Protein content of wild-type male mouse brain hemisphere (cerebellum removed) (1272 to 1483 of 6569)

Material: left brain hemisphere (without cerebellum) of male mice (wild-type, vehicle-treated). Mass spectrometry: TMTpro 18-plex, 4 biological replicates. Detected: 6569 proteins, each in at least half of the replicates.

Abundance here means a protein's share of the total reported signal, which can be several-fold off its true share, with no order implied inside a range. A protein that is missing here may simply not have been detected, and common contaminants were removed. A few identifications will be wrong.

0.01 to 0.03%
- Abcb7
- Abhd16a
- Acan
- Acss2
- Acyp1
- Adcy9
- Ago2
- Ak4
- Aldh3a2
- Alg2
- Anxa7
- Aqp4
- Arfgef3
- Arhgap44
- Arhgap5
- Arhgef12
- Asl
- Astn1
- Atl2
- Atp1b2
- Atpaf1
- Bclaf1
- Bsg
- Btbd17
- C2cd2l
- Cacnb4
- Cadm1
- Cald1
- Camk1d
- Camsap1
- Capn5
- Capns1
- Cdkl5
- Cenpv
- Chchd6
- Cisd1
- Ckap4
- Col1a1
- Cops6
- Cox5b
- Cryz
- Cstb
- Daam1
- Dab2ip
- Dbi
- Dgki
- Dhrs4
- Dhx15
- Dip2c
- Dlgap4
- Dmtn
- Dnaja4
- Dock9
- Dtna
- Dync1i2
- Dynll2
- Efr3b
- Eif2s1
- Eif3i
- Eif3j1/Eif3j2
- Eif4a2
- Eif5
- Eif5b
- Elmo1
- Eml2
- Epn2
- Esd
- Fahd2a
- Fkbp8
- Fnbp1
- Fry
- Fxr1
- Gabbr1
- Gas7
- Gfm1
- Glrx3
- Gltp
- Gmfb
- Gnai1
- Gnaz
- Gnpda1
- Gpd1l
- Gps1
- Grb2
- Gsto1
- Guk1
- H1-2
- H1-5
- Hacd3
- Hmox2
- Hnrnpll
- Hook3
- Hpcal1
- Hsd17b11
- Idh3g
- Iqsec3
- Irgq
- Itgav
- Kars1
- Katnal1
- Kcna2
- Kif3a
- Kif3b
- Kif5a
- Larp1
- Llgl1
- Lmo7
- Lrpap1
- Magi2
- Map7d1
- Map7d2
- Mapk8
- Mat2a
- Mat2b
- Micu1
- Mlec
- Mon2
- Mprip
- Mrtfb
- Mtpn
- Naca
- Nampt
- Nckipsd
- Ndufa12
- Ndufa5
- Ndufa7
- Ndufb4
- Ndufs5
- Nebl
- Nedd4
- Nid1
- Nomo1
- Nova2
- Nup93
- Paics
- Pam
- Pdk2
- Pgrmc1
- Phactr1
- Phyhip
- Pin1
- Pkp4
- Ppfia2
- Ppif
- Ppm1e
- Ppp3cb
- Prkaca
- Prkag2
- Prmt5
- Prpsap2
- Psd
- Psmd13
- Psmd4
- Psmd6
- Ptbp2
- Ptma
- Ptpra
- Qars1
- Rab11fip5
- Rab35
- Ranbp1
- Rasa3
- Rasgrf2
- Rbbp4
- Rbm25
- Rnmt
- Rpl21
- Rpl23
- Rpl26
- Rpl27
- Rpl9
- Rps16
- Rps17
- Rps19
- Rps25
- Rps6ka2
- Ruvbl2
- Sec22b
- Sec23a
- Sh3bgrl
- Sh3bgrl3
- Snx27
- Snx3
- Snx6
- Srrm2
- Srrt
- Stam
- Stmn1
- Tbc1d10b
- Tbcb
- Tcerg1
- Tfrc
- Timm44
- Timm50
- Tmem30a
- Tnik
- Top1
- Tpm4
- Tra2b
- Trim3
- Tubb2b
- Tubb4a
- Ubap2l
- Ube2m
- Vapb
- Vgf
- Vps53
- Washc2
- Wdfy3
- Wdr44
- Wfs1
- Ykt6